**ITPR1 – Inositol 1,4,5-trisphosphate receptor type 1 in Bos taurus [F1MX21]**

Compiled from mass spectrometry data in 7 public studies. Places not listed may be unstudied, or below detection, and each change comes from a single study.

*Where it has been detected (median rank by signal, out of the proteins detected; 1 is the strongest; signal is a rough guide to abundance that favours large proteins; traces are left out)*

- oocytes  no. 150 of 840 (1 study)
- 4-6 cell embryo  no. 230 of 1600 (1 study)
- anterior pituitary  no. 360 of 3800 (1 study)
- embryo  no. 280 of 1700 (1 study)
- 8-12 cell embryo  no. 280 of 1600 (1 study)
- blastocyst  no. 1100 of 2000 (1 study)
- granulosa cells  no. 2000 of 4100 (1 study)
- myoblasts  no. 2800 of 4800 (1 study)
- testis  no. 2800 of 4400 (1 study)

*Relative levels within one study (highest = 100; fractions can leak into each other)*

- 4-6 cell embryo 100, 8-12 cell embryo 84, blastocyst 23

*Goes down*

- pools of 4 in vivo-developed embryos from Holstein donor cows; blastocyst vs 8-12 cell stage: 6.5× (n=4)